CUB and zona pellucida-like domain-containing protein 1 (Cuzd1), Mus musculus

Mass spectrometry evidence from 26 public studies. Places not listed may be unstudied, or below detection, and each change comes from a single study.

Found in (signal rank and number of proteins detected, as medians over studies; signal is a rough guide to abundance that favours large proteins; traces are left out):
  sperm | #57 of 4200 (3 studies, 36 to 92)
  feces (Mus musculus with microbial community) | #12 of 170 (1 study)
  feces | #27 of 560 (2 studies, 23 to 31)
  cecal contents (microbial community with Mus musculus) | #51 of 1800 (1 study)
  feces (microbial community with Mus musculus) | #45 of 500 (4 studies, 17 to 87)
  pancreas | #330 of 2700 (5 studies, 5 to 560)
  cecum | #2100 of 4200 (1 study)
  intestine | #2700 of 5300 (2 studies, 1300 to 4200)
  cecal microbiota (microbial community with Mus musculus) | #4100 of 5900 (1 study)

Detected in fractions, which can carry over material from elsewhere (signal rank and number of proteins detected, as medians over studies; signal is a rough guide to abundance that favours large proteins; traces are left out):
  pancreas, peptide fraction (molecular weight cut-off filtrate) | #7 of 510 (1 study)
  feces, extracellular proteins (Mus musculus with microbial community) | #17 of 370 (1 study)
  adipocytes, extracellular vesicles | #140 of 1800 (1 study)
  pancreas, extracellular matrix-enriched fraction | #340 of 1200 (1 study)
  pancreas, soluble fraction | #660 of 4000 (1 study)

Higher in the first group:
  amniotic fluid of mouse fetuses | day 17 vs day 11 | 33-fold (n=3)
  kidney of C57BL/6J mice | 4 weeks vs 1 week of age | 2.1-fold (n=10)

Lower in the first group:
  adipocyte-derived extracellular vesicles from epididymal white adipose tissue of male C57BL/6J mice, isolated by ultracentrifugation | obese vs lean mice, ultracentrifugation-isolated AdEVs | 9.6-fold (n=4)
  adipocyte-derived extracellular vesicles from epididymal white adipose tissue of male C57BL/6J mice, isolated by size-exclusion chromatography | obese vs lean mice, SEC-isolated AdEVs | 12-fold (n=4)